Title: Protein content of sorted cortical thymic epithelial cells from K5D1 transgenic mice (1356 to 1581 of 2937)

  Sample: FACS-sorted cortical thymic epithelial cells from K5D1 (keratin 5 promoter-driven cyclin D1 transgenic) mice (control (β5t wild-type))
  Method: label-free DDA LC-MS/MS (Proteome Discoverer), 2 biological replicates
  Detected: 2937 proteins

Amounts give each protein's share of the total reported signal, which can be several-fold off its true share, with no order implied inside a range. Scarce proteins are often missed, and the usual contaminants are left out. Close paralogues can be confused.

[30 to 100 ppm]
  Abi1 – Abl interactor 1
  Acads – Short-chain specific acyl-CoA dehydrogenase, mitochondrial
  Acp6 – Lysophosphatidic acid phosphatase type 6
  Acsl3 – Fatty acid CoA ligase Acsl3
  Add3 – Gamma-adducin
  Ago2 – Protein argonaute-2
  Akr1b8 – Aldose reductase-related protein 2
  Alg5 – Dolichyl-phosphate beta-glucosyltransferase
  Ankfy1 – Rabankyrin-5
  Apex1 – DNA repair nuclease/redox regulator APEX1
  Aplp2 – Amyloid beta precursor like protein 2
  Apool – MICOS complex subunit Mic27
  Aqr – RNA helicase aquarius
  Arglu1 – Arginine and glutamate-rich protein 1
  Arhgef1 – Rho guanine nucleotide exchange factor 1
  Arih1 – E3 ubiquitin-protein ligase ARIH1
  Armc10 – Armadillo repeat-containing protein 10
  Atp5mf – ATP synthase F(0) complex subunit f, mitochondrial
  Atxn10 – Ataxin-10
  Baz1b – Tyrosine-protein kinase BAZ1B
  Blvrb – Flavin reductase (NADPH)
  Cacybp – Calcyclin-binding protein
  Cad – Multifunctional protein CAD
  Camk4 – Calcium/calmodulin-dependent protein kinase type IV
  Casp8 – Caspase-8
  Cd9 – CD9 antigen
  Cdc42bpb – Serine/threonine-protein kinase MRCK beta
  Celf2 – CUGBP Elav-like family member 2
  Chd2 – Chromodomain-helicase-DNA-binding protein 2
  Chordc1 – Cysteine and histidine-rich domain-containing protein 1
  Cirbp – Cold-inducible RNA-binding protein
  Cisd2 – CDGSH iron-sulfur domain-containing protein 2
  Ckap5 – Cytoskeleton-associated protein 5
  Cobll1 – Cordon-bleu protein-like 1
  Cops2 – COP9 signalosome complex subunit 2
  Cops6 – COP9 signalosome complex subunit 6
  Cops8 – COP9 signalosome complex subunit 8
  Copz1 – Coatomer subunit zeta-1
  Cpped1 – Serine/threonine-protein phosphatase CPPED1
  Cpq – Carboxypeptidase Q
  Cpsf7 – Cleavage and polyadenylation specificity factor subunit 7
  Cpt2 – Carnitine O-palmitoyltransferase 2, mitochondrial
  Crip2 – Cysteine-rich protein 2
  Ctbp2 – C-terminal-binding protein 2
  Ctcf – Transcriptional repressor CTCF
  Cth – Cystathionine gamma-lyase
  Ctnnbl1 – Beta-catenin-like protein 1
  Cul3 – Cullin-3
  Cul4a – Cullin-4A
  Cyb5b – Cytochrome b5 type B
  Dad1 – Dolichyl-diphosphooligosaccharide--protein glycosyltransferase subunit DAD1
  Ddx25 – ATP-dependent RNA helicase DDX25
  Ddx39a – ATP-dependent RNA helicase DDX39A
  Drg1 – Developmentally-regulated GTP-binding protein 1
  Dynll2 – Dynein light chain 2, cytoplasmic
  Dynlt3 – Dynein light chain Tctex-type 3
  Ehd1 – EH domain-containing protein 1
  Ehd4 – EH domain-containing protein 4
  Eif3k – Eukaryotic translation initiation factor 3 subunit K
  Eif4g2 – Eukaryotic translation initiation factor 4 gamma 2
  Eif5b – Eukaryotic translation initiation factor 5B
  Elmo3 – Engulfment and cell motility protein 3
  Eogt – EGF domain-specific O-linked N-acetylglucosamine transferase
  Eps8l2 – Epidermal growth factor receptor kinase substrate 8-like protein 2
  Erbin – Erbin
  Esrp1 – Epithelial splicing regulatory protein 1
  F11r – Junctional adhesion molecule A
  Fbxo22 – F-box only protein 22
  Fen1 – Flap endonuclease 1
  Fermt3 – Fermitin family homolog 3
  Flii – Protein flightless-1 homolog
  Fnta – Protein farnesyltransferase/geranylgeranyltransferase type-1 subunit alpha
  Frmd8 – FERM domain-containing protein 8
  Galk2 – N-acetylgalactosamine kinase
  Gls – Glutaminase kidney isoform, mitochondrial
  Gmppb – Mannose-1-phosphate guanylyltransferase catalytic subunit beta
  Gpx4 – Phospholipid hydroperoxide glutathione peroxidase GPX4
  Gss – Glutathione synthetase
  Gstt1 – Glutathione S-transferase theta-1
  Gstt2 – Glutathione S-transferase theta-2
  H2-DMb1 – Class II histocompatibility antigen, M beta 1 chain
  H2-Q8 – H-2 class I histocompatibility antigen, Q8 alpha chain
  Hdhd2 – Haloacid dehalogenase-like hydrolase domain-containing protein 2
  Hmox2 – Heme oxygenase 2
  Hs2st1 – Heparan sulfate 2-O-sulfotransferase 1
  Hspa1b – Heat shock 70 kDa protein 1B
  Hspb1 – Heat shock protein beta-1
  Hsph1 – Heat shock protein 105 kDa
  Igsf3 – Immunoglobulin superfamily member 3
  Ipo4 – Importin-4
  Isg15 – Ubiquitin-like protein ISG15
  Ist1 – IST1 homolog
  Itpa – Inosine triphosphate pyrophosphatase
  Jak1 – Tyrosine-protein kinase JAK1
  Kpna4 – Importin subunit alpha-3
  Lamtor2 – Ragulator complex protein LAMTOR2
  Lrrc47 – Leucine-rich repeat-containing protein 47
  Lsm8 – U6 snRNA-associated Sm-like protein LSm8
  Lypla1 – Acyl-protein thioesterase 1
  M6pr – Cation-dependent mannose-6-phosphate receptor
  Mfge8 – Lactadherin
  Mia3 – Transport and Golgi organization protein 1 homolog
  Mical3 – [F-actin]-monooxygenase MICAL3
  Mpc2 – Mitochondrial pyruvate carrier 2
  Msh2 – DNA mismatch repair protein Msh2
  Msh6 – DNA mismatch repair protein Msh6
  Nckap1 – Nck-associated protein 1
  Ndufs7 – NADH dehydrogenase [ubiquinone] iron-sulfur protein 7, mitochondrial
  Nek7 – Serine/threonine-protein kinase Nek7
  Niban2 – Protein Niban 2
  Npepl1 – Probable aminopeptidase NPEPL1
  Nsun2 – RNA cytosine C(5)-methyltransferase NSUN2
  Nub1 – NEDD8 ultimate buster 1
  Oas1a – 2'-5'-oligoadenylate synthase 1A
  Ogt – UDP-N-acetylglucosamine--peptide N-acetylglucosaminyltransferase 110 kDa subunit
  Pacs1 – Phosphofurin acidic cluster sorting protein 1
  Paics – Bifunctional phosphoribosylaminoimidazole carboxylase/phosphoribosylaminoimidazole succinocarboxamide synthetase
  Pakap – PALM2-AKAP2 fusion protein
  Pard6g – Partitioning defective 6 homolog gamma
  Parp1 – Poly [ADP-ribose] polymerase 1
  Parp9 – Protein mono-ADP-ribosyltransferase PARP9
  Pcyt1a – Choline-phosphate cytidylyltransferase A
  Pdhx – Pyruvate dehydrogenase protein X component, mitochondrial
  Pecr – Peroxisomal trans-2-enoyl-CoA reductase
  Pex11b – Peroxisomal membrane protein 11B
  Pfas – Phosphoribosylformylglycinamidine synthase
  Pgm3 – Phosphoacetylglucosamine mutase
  Pgp – Glycerol-3-phosphate phosphatase
  Phpt1 – 14 kDa phosphohistidine phosphatase
  Pip4k2a – Phosphatidylinositol 5-phosphate 4-kinase type-2 alpha
  Plaat3 – Phospholipase A and acyltransferase 3
  Pnn – Pinin
  Ppm1a – Protein phosphatase 1A
  Preb – Guanine nucleotide-exchange factor SEC12
  Prkaa1 – 5'-AMP-activated protein kinase catalytic subunit alpha-1
  Prkd2 – Serine/threonine-protein kinase D2
  Prp4k – Serine/threonine-protein kinase PRP4 homolog
  Prpf4 – U4/U6 small nuclear ribonucleoprotein Prp4
  Psmb7 – Proteasome subunit beta type-7
  Psme2 – Proteasome activator complex subunit 2
  Psmg2 – Proteasome assembly chaperone 2
  Ptpn1 – Tyrosine-protein phosphatase non-receptor type 1
  Ptpn23 – Tyrosine-protein phosphatase non-receptor type 23
  Pts – 6-pyruvoyl tetrahydrobiopterin synthase
  Pxn – Paxillin
  Pycr3 – Pyrroline-5-carboxylate reductase 3
  Pygl – Glycogen phosphorylase, liver form
  Rab11fip5 – Rab11 family-interacting protein 5
  Rab27a – Ras-related protein Rab-27A
  Rab5b – Ras-related protein Rab-5B
  Rac2 – Ras-related C3 botulinum toxin substrate 2
  Rad50 – DNA repair protein RAD50
  Rae1 – mRNA export factor
  Ranbp3 – Ran-binding protein 3
  Rangap1 – Ran GTPase-activating protein 1
  Rbbp9 – Serine hydrolase RBBP9
  Rbm15 – RNA-binding protein 15
  Reep5 – Receptor expression-enhancing protein 5
  Rheb – GTP-binding protein Rheb
  Rmdn3 – Regulator of microtubule dynamics protein 3
  Rpa1 – Replication protein A 70 kDa DNA-binding subunit
  Rpa2 – Replication protein A 32 kDa subunit
  Rpl13 – Large ribosomal subunit protein eL13
  Rragc – Ras-related GTP-binding protein C
  Rsl1d1 – Ribosomal L1 domain-containing protein 1
  RTRAF – RNA transcription, translation and transport factor protein
  S100a10 – Protein S100-A10
  S100a11 – Protein S100-A11
  Sart1 – U4/U6.U5 tri-snRNP-associated protein 1
  Scn4b – Sodium channel regulatory subunit beta-4
  Sec63 – Translocation protein SEC63 homolog
  Serpina1e – Alpha-1-antitrypsin 1-5
  Setd7 – Histone-lysine N-methyltransferase SETD7
  Slc29a1 – Equilibrative nucleoside transporter 1
  Slc3a2 – Amino acid transporter heavy chain SLC3A2
  Slco2b1 – Solute carrier organic anion transporter family member 2B1
  Slmap – Sarcolemmal membrane-associated protein
  Sltm – SAFB-like transcription modulator
  Smap1 – Stromal membrane-associated protein 1
  Smarcb1 – SWI/SNF-related matrix-associated actin-dependent regulator of chromatin subfamily B member 1
  Snap23 – Synaptosomal-associated protein 23
  Snrpa1 – U2 small nuclear ribonucleoprotein A'
  Snrpe – Small nuclear ribonucleoprotein E
  Spag9 – C-Jun-amino-terminal kinase-interacting protein 4
  Spcs3 – Signal peptidase complex subunit 3
  Srsf10 – Serine/arginine-rich splicing factor 10
  Stom – Stomatin
  Stoml2 – Stomatin-like protein 2, mitochondrial
  Strn3 – Striatin-3
  Stx11 – Syntaxin-11
  Suclg2 – Succinate--CoA ligase [GDP-forming] subunit beta, mitochondrial
  Sun1 – SUN domain-containing protein 1
  Supt6h – Transcription elongation factor SPT6
  Tapbpl – Tapasin-related protein
  Tbc1d10a – TBC1 domain family member 10A
  Tbcb – Tubulin-folding cofactor B
  Tcea1 – Transcription elongation factor A protein 1
  Tes – Testin
  Timm44 – Mitochondrial import inner membrane translocase subunit TIM44
  Timm50 – Mitochondrial import inner membrane translocase subunit TIM50
  Tjp1 – Tight junction protein 1
  Tkfc – Triokinase/FMN cyclase
  Tmed5 – Transmembrane emp24 domain-containing protein 5
  Tmx1 – Thioredoxin-related transmembrane protein 1
  Tomm22 – Mitochondrial import receptor subunit TOM22 homolog
  Tpm3 – Tropomyosin alpha-3 chain
  Tra2a – Transformer-2 protein homolog alpha
  Trappc3 – Trafficking protein particle complex subunit 3
  Tsn – Translin
  Ttc38 – Tetratricopeptide repeat protein 38
  Ttr – Transthyretin
  Tulp3 – Tubby-related protein 3
  Ube2k – Ubiquitin-conjugating enzyme E2 K
  Ube2v1 – Ubiquitin-conjugating enzyme E2 variant 1
  Ufd1 – Ubiquitin recognition factor in ER-associated degradation protein 1
  Usp4 – Ubiquitin carboxyl-terminal hydrolase 4
  Usp9x – Ubiquitin carboxyl-terminal hydrolase 9X
  Vps13a – Intermembrane lipid transfer protein VPS13A
  Vps26b – Vacuolar protein sorting-associated protein 26B
  Vti1b – Vesicle transport through interaction with t-SNAREs homolog 1B
  Wasf2 – Actin-binding protein WASF2
  Wls – Protein wntless homolog
  Xrcc6 – X-ray repair cross-complementing protein 6
  Yars1 – Tyrosine--tRNA ligase, cytoplasmic
  Zfpl1 – Zinc finger protein-like 1
  Zfr – Zinc finger RNA-binding protein